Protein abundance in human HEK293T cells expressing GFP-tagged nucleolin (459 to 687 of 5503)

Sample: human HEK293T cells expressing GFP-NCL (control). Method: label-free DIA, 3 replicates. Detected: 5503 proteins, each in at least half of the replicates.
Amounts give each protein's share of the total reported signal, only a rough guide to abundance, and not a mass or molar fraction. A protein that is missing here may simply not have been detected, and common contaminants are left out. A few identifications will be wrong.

| gene name | description | share (%) |
| --- | --- | --- |
| TALDO1 | Transaldolase | 0.039 |
| CAPZB | F-actin-capping protein subunit beta | 0.039 |
| SRRM2 | Serine/arginine repetitive matrix protein 2 | 0.039 |
| EIF3D | Eukaryotic translation initiation factor 3 subunit D | 0.039 |
| HACD3 | Very-long-chain (3R)-3-hydroxyacyl-CoA dehydratase 3 | 0.039 |
| PSMC6 | 26S proteasome regulatory subunit 10B | 0.039 |
| ARF4 | ADP-ribosylation factor 4 | 0.038 |
| EIF4G1 | Eukaryotic translation initiation factor 4 gamma 1 | 0.038 |
| SND1 | Staphylococcal nuclease domain-containing protein 1 | 0.038 |
| YARS1 | Tyrosine--tRNA ligase, cytoplasmic | 0.038 |
| FKBP10 | Peptidyl-prolyl cis-trans isomerase FKBP10 | 0.038 |
| RAB11B | Ras-related protein Rab-11B | 0.038 |
| UQCRFS1 | Cytochrome b-c1 complex subunit Rieske, mitochondrial | 0.038 |
| CPSF6 | Cleavage and polyadenylation specificity factor subunit 6 | 0.038 |
| CA2 | Carbonic anhydrase 2 | 0.038 |
| TOP2A | DNA topoisomerase 2-alpha | 0.037 |
| RBM8A | RNA-binding protein 8A | 0.037 |
| TOMM22 | Mitochondrial import receptor subunit TOM22 homolog | 0.037 |
| MYBBP1A | Myb-binding protein 1A | 0.037 |
| PES1 | Pescadillo homolog | 0.037 |
| RPS18 | Small ribosomal subunit protein uS13 | 0.037 |
| DDX6 | Probable ATP-dependent RNA helicase DDX6 | 0.037 |
| ATP5MG | ATP synthase F(0) complex subunit g, mitochondrial | 0.037 |
| AARS1 | Alanine--tRNA ligase, cytoplasmic | 0.037 |
| ADSL | Adenylosuccinate lyase | 0.037 |
| CYP51A1 | Lanosterol 14-alpha demethylase | 0.037 |
| ADAR | Double-stranded RNA-specific adenosine deaminase | 0.037 |
| ACAT2 | Acetyl-CoA acetyltransferase, cytosolic | 0.037 |
| FH | Fumarate hydratase, mitochondrial | 0.037 |
| HNRNPUL2 | Heterogeneous nuclear ribonucleoprotein U-like protein 2 | 0.036 |
| ATXN10 | Ataxin-10 | 0.036 |
| PDAP1 | 28 kDa heat- and acid-stable phosphoprotein | 0.036 |
| IPO7 | Importin-7 | 0.036 |
| HSPA14 | Heat shock 70 kDa protein 14 | 0.036 |
| PPP1CC | Serine/threonine-protein phosphatase PP1-gamma catalytic subunit | 0.036 |
| PDHB | Pyruvate dehydrogenase E1 component subunit beta, mitochondrial | 0.036 |
| RCC1 | Regulator of chromosome condensation | 0.036 |
| VPS35 | Vacuolar protein sorting-associated protein 35 | 0.036 |
| SAE1 | SUMO-activating enzyme subunit 1 | 0.036 |
| CHCHD2 | Coiled-coil-helix-coiled-coil-helix domain-containing protein 2 | 0.036 |
| EEF1E1 | Eukaryotic translation elongation factor 1 epsilon-1 | 0.036 |
| MYL6 | Myosin light polypeptide 6 | 0.036 |
| CS | Citrate synthase, mitochondrial | 0.036 |
| LUC7L3 | Luc7-like protein 3 | 0.036 |
| TRA2A | Transformer-2 protein homolog alpha | 0.036 |
| UTP14A | U3 small nucleolar RNA-associated protein 14 homolog A | 0.036 |
| EIF6 | Eukaryotic translation initiation factor 6 | 0.035 |
| PSMD2 | 26S proteasome non-ATPase regulatory subunit 2 | 0.035 |
| TPR | Nucleoprotein TPR | 0.035 |
| CDC42 | Cell division control protein 42 homolog | 0.035 |
| CNN3 | Calponin-3 | 0.035 |
| SH3BGRL | Adapter SH3BGRL | 0.035 |
| GNL3 | Guanine nucleotide-binding protein-like 3 | 0.035 |
| IMPDH2 | Inosine-5'-monophosphate dehydrogenase 2 | 0.035 |
| FARSA | Phenylalanine--tRNA ligase alpha subunit | 0.035 |
| ACTN4 | Alpha-actinin-4 | 0.035 |
| EIF2S1 | Eukaryotic translation initiation factor 2 subunit 1 | 0.035 |
| SRSF5 | Serine/arginine-rich splicing factor 5 | 0.035 |
| HSD17B12 | Very-long-chain 3-oxoacyl-CoA reductase | 0.035 |
| PREP | Prolyl endopeptidase | 0.034 |
| LYN | Tyrosine-protein kinase Lyn | 0.034 |
| BAG6 | Large proline-rich protein BAG6 | 0.034 |
| XPO1 | Exportin-1 | 0.034 |
| TECR | Very-long-chain enoyl-CoA reductase | 0.034 |
| SDHB | Succinate dehydrogenase [ubiquinone] iron-sulfur subunit, mitochondrial | 0.034 |
| RFC5 | Replication factor C subunit 5 | 0.034 |
| STUB1 | E3 ubiquitin-protein ligase CHIP | 0.034 |
| UBE2N | Ubiquitin-conjugating enzyme E2 N | 0.034 |
| KARS1 | Lysine--tRNA ligase | 0.034 |
| ATP5F1D | ATP synthase F(1) complex subunit delta, mitochondrial | 0.034 |
| LSM7 | U6 snRNA-associated Sm-like protein LSm7 | 0.034 |
| LYAR | Cell growth-regulating nucleolar protein | 0.034 |
| GFM1 | Elongation factor G, mitochondrial | 0.034 |
| RNH1 | Ribonuclease inhibitor | 0.034 |
| SF3A1 | Splicing factor 3A subunit 1 | 0.034 |
| ECPAS | Proteasome adapter and scaffold protein ECM29 | 0.034 |
| IGF2BP1 | Insulin-like growth factor 2 mRNA-binding protein 1 | 0.034 |
| SAR1B | Small COPII coat GTPase SAR1B | 0.034 |
| DARS2 | Aspartate--tRNA ligase, mitochondrial | 0.034 |
| GARS1 | Glycine--tRNA ligase | 0.034 |
| DSG2 | Desmoglein-2 | 0.034 |
| UFM1 | Ubiquitin-fold modifier 1 | 0.034 |
| STT3A | Dolichyl-diphosphooligosaccharide--protein glycosyltransferase subunit STT3A | 0.033 |
| NUDC | Nuclear migration protein nudC | 0.033 |
| MYH10 | Myosin-10 | 0.033 |
| NOP56 | Nucleolar protein 56 | 0.033 |
| GSR | Glutathione reductase, mitochondrial | 0.033 |
| COX5A | Cytochrome c oxidase subunit 5A, mitochondrial | 0.033 |
| CIRBP | Cold-inducible RNA-binding protein | 0.033 |
| GAPVD1 | GTPase-activating protein and VPS9 domain-containing protein 1 | 0.033 |
| RPL12 | Large ribosomal subunit protein uL11 | 0.033 |
| PTPRS | Receptor-type tyrosine-protein phosphatase S | 0.033 |
| ESD | S-formylglutathione hydrolase | 0.033 |
| PTBP2 | Polypyrimidine tract-binding protein 2 | 0.033 |
| LARS1 | Leucine--tRNA ligase, cytoplasmic | 0.033 |
| CRKL | Crk-like protein | 0.033 |
| PSMB5 | Proteasome subunit beta type-5 | 0.032 |
| SSR1 | Translocon-associated protein subunit alpha | 0.032 |
| SFXN1 | Sideroflexin-1 | 0.032 |
| TBC1D8B | TBC1 domain family member 8B | 0.032 |
| UQCRC1 | Cytochrome b-c1 complex subunit 1, mitochondrial | 0.032 |
| FEN1 | Flap endonuclease 1 | 0.032 |
| MAT2A | S-adenosylmethionine synthase isoform type-2 | 0.032 |
| GSTM3 | Glutathione S-transferase Mu 3 | 0.032 |
| NAT10 | RNA cytidine acetyltransferase | 0.032 |
| VPS26A | Vacuolar protein sorting-associated protein 26A | 0.032 |
| JPT1 | Jupiter microtubule associated homolog 1 | 0.032 |
| PSMA7 | Proteasome subunit alpha type-7 | 0.032 |
| HEATR3 | HEAT repeat-containing protein 3 | 0.032 |
| DCXR | L-xylulose reductase | 0.032 |
| EIF5 | Eukaryotic translation initiation factor 5 | 0.031 |
| ACTL6A | Actin-like protein 6A | 0.031 |
| RPS7 | Small ribosomal subunit protein eS7 | 0.031 |
| PPM1G | Protein phosphatase 1G | 0.031 |
| COPB2 | Coatomer subunit beta' | 0.031 |
| PSMD3 | 26S proteasome non-ATPase regulatory subunit 3 | 0.031 |
| PABPC4 | Polyadenylate-binding protein 4 | 0.031 |
| NDRG1 | Protein NDRG1 | 0.031 |
| MAPK1 | Mitogen-activated protein kinase 1 | 0.031 |
| RPL32 | Large ribosomal subunit protein eL32 | 0.031 |
| ANXA2 | Annexin A2 | 0.031 |
| RPL26L1 | Ribosomal protein uL24-like | 0.031 |
| BOLA2 | BolA-like protein 2 | 0.031 |
| ABCF2 | ATP-binding cassette sub-family F member 2 | 0.031 |
| UCHL3 | Ubiquitin carboxyl-terminal hydrolase isozyme L3 | 0.031 |
| DLAT | Dihydrolipoyllysine-residue acetyltransferase component of pyruvate dehydrogenase complex, mitochondrial | 0.031 |
| IPO5 | Importin-5 | 0.031 |
| AGK | Acylglycerol kinase, mitochondrial | 0.031 |
| ARPC4 | Actin-related protein 2/3 complex subunit 4 | 0.03 |
| FSCN1 | Fascin | 0.03 |
| ABCF1 | ATP-binding cassette sub-family F member 1 | 0.03 |
| PFAS | Phosphoribosylformylglycinamidine synthase | 0.03 |
| GET3 | ATPase GET3 | 0.03 |
| LRRC47 | Leucine-rich repeat-containing protein 47 | 0.03 |
| RAB14 | Ras-related protein Rab-14 | 0.03 |
| OTUB1 | Ubiquitin thioesterase OTUB1 | 0.029 |
| TIMM50 | Mitochondrial import inner membrane translocase subunit TIM50 | 0.029 |
| HEATR1 | HEAT repeat-containing protein 1 | 0.029 |
| HUWE1 | E3 ubiquitin-protein ligase HUWE1 | 0.029 |
| DNAJA2 | DnaJ homolog subfamily A member 2 | 0.029 |
| PSMA1 | Proteasome subunit alpha type-1 | 0.029 |
| AIMP1 | Aminoacyl tRNA synthase complex-interacting multifunctional protein 1 | 0.029 |
| PAK1IP1 | p21-activated protein kinase-interacting protein 1 | 0.029 |
| LMNB1 | Lamin-B1 | 0.029 |
| CAPRIN1 | Caprin-1 | 0.029 |
| LSM3 | U6 snRNA-associated Sm-like protein LSm3 | 0.029 |
| WDR1 | WD repeat-containing protein 1 | 0.029 |
| BOP1 | Ribosome biogenesis protein BOP1 | 0.029 |
| YWHAB | 14-3-3 protein beta/alpha | 0.029 |
| CKAP5 | Cytoskeleton-associated protein 5 | 0.029 |
| EXOSC7 | Exosome complex component RRP42 | 0.029 |
| GTF2I | General transcription factor II-I | 0.029 |
| SOAT1 | Sterol O-acyltransferase 1 | 0.029 |
| NME4 | Nucleoside diphosphate kinase, mitochondrial | 0.028 |
| RRM2 | Ribonucleoside-diphosphate reductase subunit M2 | 0.028 |
| ILKAP | Integrin-linked kinase-associated serine/threonine phosphatase 2C | 0.028 |
| PSMA3 | Proteasome subunit alpha type-3 | 0.028 |
| PSMD4 | 26S proteasome non-ATPase regulatory subunit 4 | 0.028 |
| MSH6 | DNA mismatch repair protein Msh6 | 0.028 |
| SRSF6 | Serine/arginine-rich splicing factor 6 | 0.028 |
| AP2M1 | AP-2 complex subunit mu | 0.028 |
| NDUFS3 | NADH dehydrogenase [ubiquinone] iron-sulfur protein 3, mitochondrial | 0.028 |
| NDUFS1 | NADH-ubiquinone oxidoreductase 75 kDa subunit, mitochondrial | 0.028 |
| AIMP2 | Aminoacyl tRNA synthase complex-interacting multifunctional protein 2 | 0.028 |
| LAS1L | Ribosomal biogenesis protein LAS1L | 0.028 |
| AP1M1 | AP-1 complex subunit mu-1 | 0.028 |
| AKR7A2 | Aflatoxin B1 aldehyde reductase member 2 | 0.028 |
| ACTR1A | Alpha-centractin | 0.028 |
| EMD | Emerin | 0.028 |
| GLUD1 | Glutamate dehydrogenase 1, mitochondrial | 0.028 |
| CSNK2B | Casein kinase II subunit beta | 0.028 |
| SARS1 | Serine--tRNA ligase, cytoplasmic | 0.028 |
| NUP93 | Nuclear pore complex protein Nup93 | 0.028 |
| ARCN1 | Coatomer subunit delta | 0.028 |
| PSMC2 | 26S proteasome regulatory subunit 7 | 0.027 |
| SOD2 | Superoxide dismutase [Mn], mitochondrial | 0.027 |
| TNPO1 | Transportin-1 | 0.027 |
| PIN4 | Peptidyl-prolyl cis-trans isomerase NIMA-interacting 4 | 0.027 |
| GAR1 | H/ACA ribonucleoprotein complex subunit 1 | 0.027 |
| EXOSC4 | Exosome complex component RRP41 | 0.027 |
| EIF5B | Eukaryotic translation initiation factor 5B | 0.027 |
| PPP1CB | Serine/threonine-protein phosphatase PP1-beta catalytic subunit | 0.027 |
| CHORDC1 | Cysteine and histidine-rich domain-containing protein 1 | 0.027 |
| CCDC124 | Coiled-coil domain-containing protein 124 | 0.027 |
| PFKM | ATP-dependent 6-phosphofructokinase, muscle type | 0.027 |
| SNRPA1 | U2 small nuclear ribonucleoprotein A' | 0.027 |
| MCM4 | DNA replication licensing factor MCM4 | 0.027 |
| APEX1 | DNA repair nuclease/redox regulator APEX1 | 0.027 |
| SRSF4 | Serine/arginine-rich splicing factor 4 | 0.027 |
| ZC3HAV1 | Zinc finger CCCH-type antiviral protein 1 | 0.027 |
| NDUFAF1 | Complex I intermediate-associated protein 30, mitochondrial | 0.027 |
| SF3A3 | Splicing factor 3A subunit 3 | 0.027 |
| UBE2V2 | Ubiquitin-conjugating enzyme E2 variant 2 | 0.027 |
| COPE | Coatomer subunit epsilon | 0.027 |
| PDCD2L | Programmed cell death protein 2-like | 0.027 |
| UQCRH | Cytochrome b-c1 complex subunit 6, mitochondrial | 0.026 |
| QARS1 | Glutamine--tRNA ligase | 0.026 |
| DRG1 | Developmentally-regulated GTP-binding protein 1 | 0.026 |
| WDR36 | WD repeat-containing protein 36 | 0.026 |
| AIP | AH receptor-interacting protein | 0.026 |
| PSMC5 | 26S proteasome regulatory subunit 8 | 0.026 |
| ZNRD2 | Protein ZNRD2 | 0.026 |
| FBL | rRNA 2'-O-methyltransferase fibrillarin | 0.026 |
| DDX18 | ATP-dependent RNA helicase DDX18 | 0.026 |
| CSNK2A1 | Casein kinase II subunit alpha | 0.026 |
| CBX3 | Chromobox protein homolog 3 | 0.026 |
| DLD | Dihydrolipoyl dehydrogenase, mitochondrial | 0.026 |
| COPS4 | COP9 signalosome complex subunit 4 | 0.026 |
| ALDH2 | Aldehyde dehydrogenase, mitochondrial | 0.026 |
| DSTN | Destrin | 0.026 |
| DLST | Dihydrolipoyllysine-residue succinyltransferase component of 2-oxoglutarate dehydrogenase complex, mitochondrial | 0.026 |
| DAD1 | Dolichyl-diphosphooligosaccharide--protein glycosyltransferase subunit DAD1 | 0.026 |
| PSPC1 | Paraspeckle component 1 | 0.026 |
| OLA1 | Obg-like ATPase 1 | 0.026 |
| DHX30 | ATP-dependent RNA helicase DHX30 | 0.026 |
| TCEA1 | Transcription elongation factor A protein 1 | 0.026 |
| CTSD | Cathepsin D | 0.026 |
| ARL1 | ADP-ribosylation factor-like protein 1 | 0.026 |
| ATP2A2 | Sarcoplasmic/endoplasmic reticulum calcium ATPase 2 | 0.026 |
| OAT | Ornithine aminotransferase, mitochondrial | 0.026 |
| TTLL12 | Tubulin--tyrosine ligase-like protein 12 | 0.026 |
| USO1 | General vesicular transport factor p115 | 0.026 |
| UFL1 | E3 UFM1-protein ligase 1 | 0.025 |
| AKR1B1 | Aldo-keto reductase family 1 member B1 | 0.025 |
| API5 | Apoptosis inhibitor 5 | 0.025 |
| VBP1 | Prefoldin subunit 3 | 0.025 |
| ANXA11 | Annexin A11 | 0.025 |
| PHPT1 | 14 kDa phosphohistidine phosphatase | 0.025 |
| NSUN2 | RNA cytosine C(5)-methyltransferase NSUN2 | 0.025 |